## Sulfotransferase (SULT1E1), Gallus gallus

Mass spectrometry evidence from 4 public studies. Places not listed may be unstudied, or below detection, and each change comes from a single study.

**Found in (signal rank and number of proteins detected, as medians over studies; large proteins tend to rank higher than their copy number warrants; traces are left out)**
• liver [#520 of 5300 (1 study)]
• brain [#3900 of 6300 (1 study)]

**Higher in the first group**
• chondrogenic micromass cultures from chicken embryonic limb bud chondroprogenitor cells; day 15 vs day 1 of chondrogenic culture: 2.9-fold (n=3)
• chondrogenic micromass cultures from chicken embryonic limb bud chondroprogenitor cells; day 6 vs day 1 of chondrogenic culture: 3.2-fold (n=3)

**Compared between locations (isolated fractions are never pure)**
• Gallus gallus embryo cells; migrasomes (collagen) vs cell body: 1.4-fold lower (n=3)
• Gallus gallus embryo cells; migrasomes (trypsin) vs cell body: 1.7-fold lower (n=2)